**Protein content of rat nucleus accumbens (1 to 415 of 4566)**

The nucleus accumbens, a ventral striatal region central to reward and motivation, was dissected from Wistar Kyoto rats, a strain with inborn depression-like behaviour, and from comparison rats, and its proteins were measured by isobaric-tag mass spectrometry. The ranking pools all animals.

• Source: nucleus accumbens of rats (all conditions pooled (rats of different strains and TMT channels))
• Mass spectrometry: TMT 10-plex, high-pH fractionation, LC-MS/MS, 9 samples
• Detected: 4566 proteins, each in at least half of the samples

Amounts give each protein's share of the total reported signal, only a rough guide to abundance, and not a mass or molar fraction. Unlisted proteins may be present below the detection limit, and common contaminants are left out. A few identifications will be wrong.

Tubulin alpha-1A chain (Tuba1a/Tuba3a): 43000 ppm; Actin, cytoplasmic 2 (Actg1/Actb): 37000 ppm; Myelin proteolipid protein (Plp1): 20000 ppm; Fructose-bisphosphate aldolase A (Aldoa): 18000 ppm; Myelin basic protein (Mbp): 17000 ppm; Heat shock cognate 71 kDa protein (Hspa8): 11000 ppm; ATP synthase F(1) complex subunit alpha, mitochondrial (Atp5f1a): 11000 ppm; 14-3-3 protein epsilon (Ywhae): 8500 ppm; Histone H2B type 1 (H2bc1): 8300 ppm; Tubulin beta-4B chain (Tubb4b): 8200 ppm; ADP/ATP translocase 1 (Slc25a4): 7300 ppm; Histone H2A (H2afx): 6600 ppm; Dihydropyrimidinase-related protein 2 (Dpysl2): 6600 ppm; Sodium/potassium-transporting ATPase subunit alpha-3 (Atp1a3): 6400 ppm; 14-3-3 protein zeta/delta (Ywhaz): 6400 ppm; Phosphoglycerate kinase 1 (Pgk1): 6100 ppm; Calmodulin-3 (Calm3/Calm2/Calm1): 6000 ppm; Hexokinase-1 (Hk1): 5800 ppm; Syntaxin-binding protein 1 (Stxbp1): 5800 ppm; Pyruvate kinase PKM (Pkm): 5200 ppm; Alpha-enolase (Eno1): 5100 ppm; Creatine kinase B-type (Ckb): 5100 ppm; Spectrin alpha chain, non-erythrocytic 1 (Sptan1): 4900 ppm; Spectrin beta chain (Sptbn1): 4600 ppm; Alpha-synuclein (Snca): 4600 ppm; Neuromodulin (Gap43): 4500 ppm.
Guanine nucleotide-binding protein G(o) subunit alpha (Gnao1): 4500 ppm; Malate dehydrogenase, mitochondrial (Mdh2): 4400 ppm; Elongation factor 1-alpha 1 (Eef1a1): 4300 ppm; Calcium/calmodulin-dependent protein kinase type II subunit alpha (Camk2a): 4200 ppm; 60 kDa heat shock protein, mitochondrial (Hspd1): 4100 ppm; 2',3'-cyclic-nucleotide 3'-phosphodiesterase (Cnp): 4100 ppm; Heat shock protein HSP 90-beta (Hsp90ab1): 4000 ppm; Glucose-6-phosphate isomerase (Gpi): 3900 ppm; Dynamin-1 (Dnm1): 3900 ppm; Microtubule-associated protein 1A (Map1a): 3900 ppm; Neural cell adhesion molecule 1 (Ncam1): 3800 ppm; Microtubule-associated protein 2 (Map2): 3600 ppm; Clathrin heavy chain 1 (Cltc): 3600 ppm; Aconitate hydratase, mitochondrial (Aco2): 3500 ppm; Glyceraldehyde-3-phosphate dehydrogenase (Gapdh): 3300 ppm; Cytochrome c oxidase subunit 4 isoform 1, mitochondrial (Cox4i1): 3300 ppm; Solute carrier family 25 member 3 (Slc25a3): 3300 ppm; Sodium/potassium-transporting ATPase subunit alpha-2 (Atp1a2): 3200 ppm; Cytoplasmic dynein 1 heavy chain 1 (Dync1h1): 2800 ppm; ATP synthase F(1) complex catalytic subunit beta, mitochondrial (Atp5f1b): 2800 ppm; Glutamine synthetase (Glul): 2800 ppm; Triosephosphate isomerase (Tpi1): 2800 ppm; Alpha-internexin (Ina): 2700 ppm; ATPase inhibitor, mitochondrial (Atp5if1): 2700 ppm; Vesicle-fusing ATPase (Nsf): 2700 ppm; Tropomyosin alpha-3 chain (Tpm3): 2600 ppm.
Neurofilament medium polypeptide (Nefm): 2600 ppm; Cytochrome c oxidase subunit 6B1 (Cox6b1): 2600 ppm; Plectin (Plec): 2500 ppm; Peptidyl-prolyl cis-trans isomerase A (Ppia): 2500 ppm; Microtubule-associated protein 1B (Map1b): 2500 ppm; Ubiquitin-ribosomal protein eS31 fusion protein (Rps27a/Uba52/Ubb/…): 2500 ppm; Glutamate dehydrogenase 1, mitochondrial (Glud1): 2400 ppm; Ubiquitin carboxyl-terminal hydrolase isozyme L1 (Uchl1): 2400 ppm; Citrate synthase, mitochondrial (Cs): 2300 ppm; Phosphorylase (Pygb): 2200 ppm; Calcium/calmodulin-dependent protein kinase type II subunit beta (Camk2b): 2200 ppm; Synaptotagmin-1 (Syt1): 2100 ppm; Aspartate aminotransferase, mitochondrial (Got2): 2100 ppm; Cofilin-1 (Cfl1): 2100 ppm; Protein phosphatase 3 catalytic subunit alpha (Ppp3ca): 2100 ppm; Visinin-like protein 1 (Vsnl1): 2000 ppm; Synapsin-2 (Syn2): 2000 ppm; Isocitrate dehydrogenase [NAD] subunit alpha, mitochondrial (Idh3a): 2000 ppm; Vimentin (Vim): 2000 ppm; Ras-related C3 botulinum toxin substrate 1 (Rac1): 1900 ppm; Synapsin-1 (Syn1): 1900 ppm; Dihydropyrimidinase-related protein 5 (Dpysl5): 1800 ppm; WD repeat-containing protein 1 (Wdr1): 1800 ppm; Peroxiredoxin-2 (Prdx2): 1800 ppm; Malate dehydrogenase, cytoplasmic (Mdh1): 1800 ppm; Calreticulin (Calr): 1800 ppm.
Contactin-1 (Cntn1): 1700 ppm; Spectrin beta chain, non-erythrocytic 2 (Sptbn2): 1700 ppm; Syntaxin-1B (Stx1b): 1700 ppm; A0A0G2KBB9: 1700 ppm; Tubulin beta-3 chain (Tubb3): 1700 ppm; Protein kinase C and casein kinase substrate in neurons protein 1 (Pacsin1): 1700 ppm; Guanine nucleotide-binding protein G(I)/G(S)/G(T) subunit beta-2 (Gnb2): 1700 ppm; V-type proton ATPase catalytic subunit A (Atp6v1a): 1700 ppm; Brain acid soluble protein 1 (Basp1): 1700 ppm; Ubiquitin-like modifier-activating enzyme 1 (Uba1): 1600 ppm; ADP/ATP translocase 2 (Slc25a5): 1600 ppm; Myosin-10 (Myh10): 1600 ppm; 10 kDa heat shock protein, mitochondrial (Hspe1): 1600 ppm; AP-2 complex subunit alpha (Ap2a1): 1600 ppm; Heat shock protein HSP 90-alpha (Hsp90aa1): 1600 ppm; Albumin (Alb): 1500 ppm; Synaptosomal-associated protein 25 (Snap25): 1500 ppm; Dihydropyrimidinase-related protein 1 (Crmp1): 1500 ppm; Nucleoside diphosphate kinase B (Nme2): 1500 ppm; Succinate--CoA ligase [ADP-forming] subunit beta, mitochondrial (Sucla2): 1500 ppm; ATP synthase F(1) complex subunit gamma, mitochondrial (Atp5f1c): 1500 ppm; Guanine deaminase (Gda): 1400 ppm; Erythrocyte membrane protein band 4.1-like 3 (Epb41l3): 1400 ppm; Neuron-specific calcium-binding protein hippocalcin (Hpca): 1400 ppm; Sodium/potassium-transporting ATPase subunit beta-1 (Atp1b1): 1400 ppm; Non-selective voltage-gated ion channel VDAC1 (Vdac1): 1400 ppm.
Phosphatidylethanolamine-binding protein 1 (Pebp1): 1400 ppm; MICOS complex subunit Mic60 (Immt): 1400 ppm; 14-3-3 protein gamma (Ywhag): 1400 ppm; Microtubule-associated protein 6 (Map6): 1400 ppm; Glial fibrillary acidic protein (Gfap): 1400 ppm; Mitogen-activated protein kinase 1 (Mapk1): 1400 ppm; Cullin-associated NEDD8-dissociated protein 1 (Cand1): 1400 ppm; Heat shock 70 kDa protein 4 (Hspa4): 1300 ppm; V-type proton ATPase subunit (Atp6v0d1): 1300 ppm; T-complex protein 1 subunit epsilon (Cct5): 1300 ppm; Cytochrome b-c1 complex subunit 2, mitochondrial (Uqcrc2): 1300 ppm; Ras-related protein Rab-8A (Rab8a): 1300 ppm; Prohibitin 1 (Phb1): 1300 ppm; Endophilin-A1 (Sh3gl2): 1300 ppm; 14-3-3 protein eta (Ywhah): 1200 ppm; Creatine kinase U-type, mitochondrial (Ckmt1): 1200 ppm; Clathrin light chain A (Clta): 1200 ppm; Actin cross-linking family 7 (Macf1): 1200 ppm; L-lactate dehydrogenase B chain (Ldhb): 1200 ppm; Dihydrolipoyl dehydrogenase, mitochondrial (Dld): 1200 ppm; Aspartate aminotransferase, cytoplasmic (Got1): 1200 ppm; V-type proton ATPase subunit B, brain isoform (Atp6v1b2): 1200 ppm; Dynamin-1-like protein (Dnm1l): 1200 ppm; Mitochondrial glutamate carrier 1 (Slc25a22): 1200 ppm; Pyruvate dehydrogenase E1 component subunit alpha, somatic form, mitochondrial (Pdha1): 1200 ppm; Neurofascin (Nfasc): 1100 ppm.
cAMP-dependent protein kinase type II-beta regulatory subunit (Prkar2b): 1100 ppm; Isocitrate dehydrogenase [NAD] subunit beta, mitochondrial (Idh3B): 1100 ppm; Histone H3.1 (Hist2h3c2): 1100 ppm; NADH-ubiquinone oxidoreductase 75 kDa subunit, mitochondrial (Ndufs1): 1100 ppm; Ketimine reductase mu-crystallin (Crym): 1100 ppm; Leucine-rich PPR motif-containing protein, mitochondrial (Lrpprc): 1100 ppm; Mitochondrial import receptor subunit TOM70 (Tomm70): 1100 ppm; T-complex protein 1 subunit theta (Cct8): 1100 ppm; Amphiphysin (Amph): 1100 ppm; ATP-citrate synthase (Acly): 1100 ppm; Tubulin polymerization-promoting protein (Tppp): 1100 ppm; Band 4.1-like protein 1 (Epb41l1): 1100 ppm; Endoplasmin (Hsp90b1): 1100 ppm; Sodium/potassium-transporting ATPase subunit alpha-1 (Atp1a1): 1100 ppm; Protein kinase C gamma type (Prkcg): 1100 ppm; Synaptojanin-1 (Synj1): 1100 ppm; Apolipoprotein E (Apoe): 1000 ppm; Unconventional myosin-Va (Myo5a): 1000 ppm; Synaptosome associated protein 91 (Snap91): 1000 ppm; L-lactate dehydrogenase A chain (Ldha): 1000 ppm; Aminopeptidase (Npepps): 1000 ppm; Protein disulfide-isomerase A3 (Pdia3): 1000 ppm; Brevican core protein (Bcan): 1000 ppm; Neurofilament light polypeptide (Nefl): 1000 ppm; V-type proton ATPase subunit C 1 (Atp6v1c1): 1000 ppm; Tropomodulin-2 (Tmod2): 1000 ppm.
Actin-related protein 2/3 complex subunit 2 (Arpc2): 1000 ppm; Endoplasmic reticulum chaperone BiP (Hspa5): 990 ppm; Fatty acid synthase (Fasn): 990 ppm; NADH dehydrogenase [ubiquinone] iron-sulfur protein 5 (Ndufs5): 970 ppm; Adenosine 5'-monophosphoramidase HINT1 (Hint1): 960 ppm; Dual specificity mitogen-activated protein kinase kinase 1 (Map2k1): 960 ppm; EF-hand domain-containing protein D2 (Efhd2): 960 ppm; ATP synthase F(1) complex subunit epsilon, mitochondrial (Atp5f1e): 950 ppm; Dynein light chain 2, cytoplasmic (Dynll2): 950 ppm; Heterogeneous nuclear ribonucleoproteins A2/B1 (Hnrnpa2b1): 950 ppm; Cytochrome c oxidase subunit 2 (Mt-co2): 950 ppm; Elongation factor 2 (Eef2): 940 ppm; Tubulin beta-2A chain (Tubb2a): 940 ppm; NADH dehydrogenase [ubiquinone] 1 alpha subcomplex subunit 8 (Ndufa8): 940 ppm; Stress-70 protein, mitochondrial (Hspa9): 910 ppm; Glutamate decarboxylase 2 (Gad2): 910 ppm; AP-2 complex subunit beta (Ap2b1): 910 ppm; Rab GDP dissociation inhibitor alpha (Gdi1): 900 ppm; Annexin A6 (Anxa6): 900 ppm; Sarcoplasmic/endoplasmic reticulum calcium ATPase 2 (Atp2a2): 900 ppm; Alpha-actinin-1 (Actn1): 890 ppm; Nucleophosmin (Npm1): 890 ppm; Prosaposin (Psap): 890 ppm; Alanine--tRNA ligase, cytoplasmic (Aars1): 890 ppm; Ras-related protein Rab-3C (Rab3c): 890 ppm; AP-2 complex subunit alpha-2 (Ap2a2): 890 ppm.
Disks large homolog 4 (Dlg4): 890 ppm; BAR/IMD domain-containing adapter protein 2 (Baiap2): 880 ppm; Adenylate kinase isoenzyme 1 (Ak1): 870 ppm; ATP-dependent 6-phosphofructokinase, platelet type (Pfkp): 870 ppm; Actinin alpha 4 (Actn4): 870 ppm; Dihydrolipoyllysine-residue acetyltransferase component of pyruvate dehydrogenase complex, mitochondrial (Dlat): 870 ppm; Stress-induced-phosphoprotein 1 (Stip1): 860 ppm; Neurofilament heavy polypeptide (Nefh): 860 ppm; H1.3 linker histone, cluster member (H4f3): 850 ppm; Phosphoglucomutase-1 (Pgm1): 830 ppm; Transaldolase (Taldo1): 830 ppm; Gamma-enolase (Eno2): 830 ppm; Acetyl-CoA acetyltransferase, mitochondrial (Acat1): 830 ppm; Anion exchange protein (Slc4a4): 830 ppm; Guanine nucleotide-binding protein G(I)/G(S)/G(O) subunit gamma-7 (Gng7): 830 ppm; A0A0G2QC06: 830 ppm; Succinate dehydrogenase [ubiquinone] flavoprotein subunit, mitochondrial (Sdha): 820 ppm; Elongation factor Tu, mitochondrial (Tufm): 820 ppm; Coactosin-like protein (Cotl1): 820 ppm; Malic enzyme (Me3): 820 ppm; Microtubule-associated protein tau (Mapt): 800 ppm; Bifunctional glutamate/proline--tRNA ligase (Eprs1): 800 ppm; Plasma membrane calcium-transporting ATPase 2 (Atp2b2): 800 ppm; 4-aminobutyrate aminotransferase, mitochondrial (Abat): 800 ppm; Nucleolin (Ncl): 800 ppm; NAD-dependent protein deacetylase sirtuin-2 (Sirt2): 800 ppm.
CaM kinase-like vesicle-associated protein (Camkv): 790 ppm; AP-2 complex subunit mu (Ap2m1): 790 ppm; cGMP-dependent 3',5'-cyclic phosphodiesterase (Pde2a): 790 ppm; Protein-L-isoaspartate(D-aspartate) O-methyltransferase (Pcmt1): 790 ppm; Calnexin (Canx): 790 ppm; Cytochrome c oxidase subunit 5B, mitochondrial (Cox5b): 780 ppm; Transitional endoplasmic reticulum ATPase (Vcp): 780 ppm; Heat shock 70 kDa protein 4L (Hspa4l): 780 ppm; Dmx-like 2 (Dmxl2): 780 ppm; Talin 2 (Tln2): 780 ppm; T-complex protein 1 subunit gamma (Cct3): 770 ppm; Protein kinase C beta type (Prkcb): 770 ppm; ATP synthase peripheral stalk subunit OSCP, mitochondrial (Atp5po): 770 ppm; Calretinin (Calb2): 770 ppm; Paralemmin-1 (Palm): 760 ppm; Protein bassoon (Bsn): 750 ppm; Succinyl-CoA:3-ketoacid coenzyme A transferase 1, mitochondrial (Oxct1): 750 ppm; Nck-associated protein 1 (Nckap1): 750 ppm; Annexin A5 (Anxa5): 750 ppm; Stathmin (Stmn1): 750 ppm; Transketolase (Tkt): 740 ppm; ADP-ribosylation factor 1 (Arf1/Arf3/Arf2): 740 ppm; 14-3-3 protein theta (Ywhaq): 740 ppm; Superoxide dismutase [Mn], mitochondrial (Sod2): 730 ppm; Neurochondrin (Ncdn): 730 ppm; Drebrin (Dbn1): 730 ppm.
Glutathione S-transferase Mu 7 (Gstm7): 720 ppm; Plasma membrane calcium-transporting ATPase 1 (Atp2b1): 720 ppm; Ras-related protein Rab-1A (Rab1A): 720 ppm; Peroxiredoxin-1 (Prdx1): 720 ppm; Electrogenic aspartate/glutamate antiporter SLC25A12, mitochondrial (Slc25a12): 720 ppm; Vinculin (Vcl): 710 ppm; Ubiquitin carboxyl-terminal hydrolase (Usp5): 710 ppm; ATP synthase peripheral stalk subunit b, mitochondrial (Atp5pb): 710 ppm; Transgelin-3 (Tagln3): 710 ppm; Cytochrome b-c1 complex subunit 8 (Uqcrq): 710 ppm; NADH dehydrogenase [ubiquinone] iron-sulfur protein 3, mitochondrial (Ndufs3): 700 ppm; Fructose-bisphosphate aldolase C (Aldoc): 700 ppm; Membrane-associated progesterone receptor component 1 (Pgrmc1): 700 ppm; Vesicle-associated membrane protein-associated protein A (Vapa): 700 ppm; UV excision repair protein RAD23 homolog B (Rad23b): 700 ppm; Endophilin-B2 (Sh3glb2): 690 ppm; Aldo-keto reductase family 1 member B1 (Akr1b1): 690 ppm; NAD(P) transhydrogenase, mitochondrial (Nnt): 690 ppm; Guanine nucleotide-binding protein G(I)/G(S)/G(T) subunit beta-1 (Gnb1): 690 ppm; Protein kinase C epsilon type (Prkce): 680 ppm; 1-phosphatidylinositol 4,5-bisphosphate phosphodiesterase beta-1 (Plcb1): 680 ppm; Glutaminase kidney isoform, mitochondrial (Gls): 680 ppm; ES1 protein homolog, mitochondrial (P56571): 670 ppm; ATP synthase F(0) complex subunit f, mitochondrial (Atp5mf): 670 ppm; Hemoglobin subunit beta-2 (P11517): 670 ppm; Parkinson disease protein 7 homolog (Park7): 670 ppm.
Seh1l: 670 ppm; Kinesin heavy chain isoform 5C (Kif5c): 670 ppm; Dynactin subunit 1 (Dctn1): 660 ppm; Cytochrome c oxidase subunit 6C-2 (Cox6c2/Cox6c1): 660 ppm; Aldehyde dehydrogenase, mitochondrial (Aldh2): 660 ppm; Gamma-soluble NSF attachment protein (Napg): 660 ppm; Microtubule-associated protein RP/EB family member 3 (Mapre3): 660 ppm; T-complex protein 1 subunit alpha (Tcp1): 650 ppm; NADH dehydrogenase [ubiquinone] 1 alpha subcomplex subunit 9, mitochondrial (Ndufa9): 640 ppm; Isocitrate dehydrogenase [NAD] subunit gamma 1, mitochondrial (Idh3g): 630 ppm; Dynamin-like GTPase OPA1, mitochondrial (Opa1): 630 ppm; Dynactin subunit 2 (Dctn2): 630 ppm; Actinin alpha 2 (Actn2): 630 ppm; Histone H4 (H4c2): 630 ppm; Protein disulfide-isomerase (P4hb): 630 ppm; Cytoplasmic FMR1-interacting protein (Cyfip2): 620 ppm; Protein NDRG2 (Ndrg2): 620 ppm; Prolow-density lipoprotein receptor-related protein 1 (Lrp1): 620 ppm; Alpha-adducin (Add1): 620 ppm; Mitochondrial 2-oxoglutarate/malate carrier protein (Slc25a11): 620 ppm; Trifunctional enzyme subunit alpha, mitochondrial (Hadha): 620 ppm; Dual specificity calcium/calmodulin-dependent 3',5'-cyclic nucleotide phosphodiesterase 1B (Pde1b): 610 ppm; Calcium-dependent secretion activator 1 (Cadps): 610 ppm; Peptidyl-prolyl cis-trans isomerase D (Ppid): 610 ppm; V-type proton ATPase 116 kDa subunit a 1 (Atp6v0a1): 610 ppm; NADH dehydrogenase [ubiquinone] flavoprotein 1, mitochondrial (Ndufv1): 610 ppm.
Prohibitin-2 (Phb2): 610 ppm; Septin-5 (Septin5): 600 ppm; PHD finger protein 24 (Phf24): 600 ppm; Lamin-B1 (Lmnb1): 600 ppm; Adenosylhomocysteinase (Ahcyl2): 600 ppm; Excitatory amino acid transporter 2 (Slc1a2): 600 ppm; Beta-soluble NSF attachment protein (Napb): 600 ppm; Actin-related protein 2/3 complex subunit 1A (Arpc1a): 600 ppm; Adenosylhomocysteinase (Ahcy): 600 ppm; SRC kinase signaling inhibitor 1 (Srcin1): 600 ppm; cAMP-dependent protein kinase type I-alpha regulatory subunit (Prkar1a): 600 ppm; Heat shock protein 105 kDa (Hsph1): 590 ppm; Lamin A/C (Lmna): 590 ppm; Cytochrome b-c1 complex subunit Rieske, mitochondrial (Uqcrfs1): 580 ppm; Fascin (Fscn1): 580 ppm; V-type proton ATPase subunit E 1 (Atp6v1e1): 580 ppm; Dystonin (Dst): 580 ppm; Src substrate cortactin (Cttn): 570 ppm; Beta-centractin (Actr1b): 570 ppm; Neural cell adhesion molecule 2 (Ncam2): 570 ppm; Rho GDP-dissociation inhibitor 1 (Arhgdia): 570 ppm; A-kinase anchor protein 5 (Akap5): 570 ppm; V-type proton ATPase subunit H (Atp6v1h): 570 ppm; Syntaxin-1A (Stx1a): 570 ppm; Tenascin-R (Tnr): 570 ppm; Elongation factor 1-alpha 2 (Eef1a2): 560 ppm.
Complexin-2 (Cplx2): 560 ppm; Dihydropyrimidinase-related protein 3 (Dpysl3): 560 ppm; Importin subunit beta-1 (Kpnb1): 560 ppm; ATP-dependent 6-phosphofructokinase, muscle type (Pfkm): 560 ppm; Protein phosphatase 2 scaffold subunit A alpha (Ppp2r1a): 560 ppm; Succinate dehydrogenase [ubiquinone] iron-sulfur subunit, mitochondrial (Sdhb): 560 ppm; Myelin-oligodendrocyte glycoprotein (Mog): 560 ppm; N(G),N(G)-dimethylarginine dimethylaminohydrolase 1 (Ddah1): 560 ppm; Carbonic anhydrase 2 (Ca2): 550 ppm; Septin (Septin6): 550 ppm; T-complex protein 1 subunit eta (Cct7): 550 ppm; Hsc70-interacting protein (St13): 550 ppm; Sideroflexin-3 (Sfxn3): 550 ppm; Disks large homolog 2 (Dlg2): 550 ppm; Tripeptidyl-peptidase 2 (Tpp2): 550 ppm; Calcium/calmodulin-dependent protein kinase type II subunit delta (Camk2d): 550 ppm; Synaptic vesicle glycoprotein 2A (Sv2a): 540 ppm; Synaptophysin (Syp): 540 ppm; A0A0G2K8K0: 540 ppm; Intercellular adhesion molecule 5 (Icam5): 530 ppm; Synaptobrevin homolog YKT6 (Ykt6): 530 ppm; CLIP-associating protein 2 (Clasp2): 530 ppm; Succinate-semialdehyde dehydrogenase, mitochondrial (Aldh5a1): 530 ppm; Hsp90 co-chaperone Cdc37 (Cdc37): 530 ppm; Programmed cell death 6-interacting protein (Pdcd6ip): 520 ppm; WD repeat-containing protein 37 (Wdr37): 520 ppm.
Heterogeneous nuclear ribonucleoprotein U (Hnrnpu): 520 ppm; Isocitrate dehydrogenase [NADP] cytoplasmic (Idh1): 520 ppm; T-complex protein 1 subunit zeta (Cct6a): 520 ppm; Ubiquitin conjugating enzyme E2 V1 (Ube2v1): 520 ppm; Rab GDP dissociation inhibitor beta (Gdi2): 520 ppm; Fam49b protein (Cyrib): 520 ppm; Inter-alpha-trypsin inhibitor heavy chain H3 (Itih3): 520 ppm; cAMP and cAMP-inhibited cGMP 3',5'-cyclic phosphodiesterase 10A (Pde10a): 510 ppm; Ras-related protein Rab-10 (Rab10): 510 ppm; Reticulon-1 (Rtn1): 510 ppm; Transforming protein RhoA (Rhoa): 510 ppm; Myosin-9 (Myh9): 510 ppm; Glutathione S-transferase Mu 5 (Gstm5): 510 ppm; Vesicle-associated membrane protein 2 (Vamp2): 510 ppm; Fumarate hydratase, mitochondrial (Fh): 510 ppm; ERC protein 2 (Erc2): 510 ppm; F-actin-capping protein subunit beta (Capzb): 500 ppm; Growth factor receptor-bound protein 2 (Grb2): 500 ppm; Beta-adducin (Add2): 500 ppm; COP9 signalosome complex subunit 4 (Cops4): 490 ppm; Tyrosine--tRNA ligase, cytoplasmic (Yars1): 490 ppm; Polyadenylate-binding protein 1 (Pabpc1): 490 ppm; Guanine nucleotide-binding protein subunit alpha-13 (Gna13): 490 ppm; Zinc finger CCCH type containing 6 (Zc3h6): 490 ppm; Vesicular glutamate transporter 1 (Slc17a7): 490 ppm; Vacuolar protein sorting-associated protein 35 (Vps35): 490 ppm.
Glycerol-3-phosphate dehydrogenase [NAD(+)], cytoplasmic (Gpd1): 480 ppm; S-phase kinase-associated protein 1 (Skp1): 480 ppm; Septin-8 (Septin8): 480 ppm; Matrin-3 (Matr3): 480 ppm; Dihydropyrimidinase-related protein 4 (Dpysl4): 470 ppm; Pyruvate carboxylase, mitochondrial (Pc): 470 ppm; Electron transfer flavoprotein subunit beta (Etfb): 470 ppm; V-type proton ATPase subunit D (Atp6v1d): 470 ppm; Protein phosphatase 1 regulatory subunit 7 (Ppp1r7): 470 ppm; Myelin-associated glycoprotein (Mag): 470 ppm; Tropomyosin 1 (Tpm1): 460 ppm; Heat shock 70 kDa protein 12A (Hspa12a): 460 ppm; Phosphatase and actin regulator 1 (Phactr1): 460 ppm; Cytochrome b-c1 complex subunit 1, mitochondrial (Uqcrc1): 460 ppm; Plasma membrane calcium-transporting ATPase 3 (Atp2b3): 460 ppm; CAP-Gly domain-containing linker protein 2 (Clip2): 460 ppm; Arpc4: 460 ppm; Liprin-alpha-3 (Ppfia3): 460 ppm; Kinesin light chain 1 (Klc1): 460 ppm; Cytoskeleton-associated protein 5 (Ckap5): 450 ppm; NADH dehydrogenase [ubiquinone] 1 alpha subcomplex subunit 10, mitochondrial (Ndufa10): 450 ppm; Protein piccolo (Pclo): 450 ppm; Peripheral plasma membrane protein CASK (Cask): 450 ppm; Succinate--CoA ligase [ADP/GDP-forming] subunit alpha, mitochondrial (Suclg1): 450 ppm; Peroxiredoxin-6 (Prdx6): 450 ppm; Transcriptional activator protein Pur-alpha (Pura): 450 ppm.
Leucine-rich glioma-inactivated protein 1 (Lgi1): 450 ppm; Ras-related protein Rab-2A (Rab2a): 450 ppm; Guanine nucleotide-binding protein subunit gamma (Gng2): 450 ppm; C-terminal-binding protein 1 (Ctbp1): 440 ppm; Small ribosomal subunit protein uS3 (Rps3): 440 ppm; Aldo-keto reductase family 1 member A1 (Akr1a1): 440 ppm; Small ribosomal subunit protein eS7 (Rps7): 440 ppm; Oxidation resistance protein 1 (Oxr1): 440 ppm; NADH dehydrogenase [ubiquinone] iron-sulfur protein 8, mitochondrial (Ndufs8): 430 ppm; Solute carrier family 12 member 5 (Slc12a5): 430 ppm; Ndufa4: 430 ppm; Serine/threonine-protein phosphatase 5 (Ppp5c): 430 ppm; Secretogranin-2 (Scg2): 430 ppm; Glutathione S-transferase alpha-3 (Gsta3): 430 ppm; Erythrocyte membrane protein band 4.1-like 2 (Epb41l2): 430 ppm; ATP synthase peripheral stalk subunit d, mitochondrial (Atp5pd): 430 ppm; Moesin (Msn): 430 ppm; Synaptic vesicle glycoprotein 2B (Sv2b): 430 ppm; Doublecortin-like kinase 1 (Dclk1): 430 ppm; Versican core protein (Vcan): 430 ppm; Tubulin-folding cofactor B (Tbcb): 420 ppm; Lactoylglutathione lyase (Glo1): 420 ppm; Guanine nucleotide-binding protein G(i) subunit alpha-2 (Gnai2): 420 ppm; Ras-related protein Ral-A (Rala): 420 ppm; Reticulon-3 (Rtn3): 420 ppm.

Tubulins, actin and glycolytic enzymes dominate, with abundant myelin proteins (Plp1, Mbp, Cnp) reflecting the white matter that runs through and around the region. Presynaptic proteins such as alpha-synuclein, Stxbp1, Gap43 and G(o) alpha also rank high. Haemoglobin indicates blood in the tissue.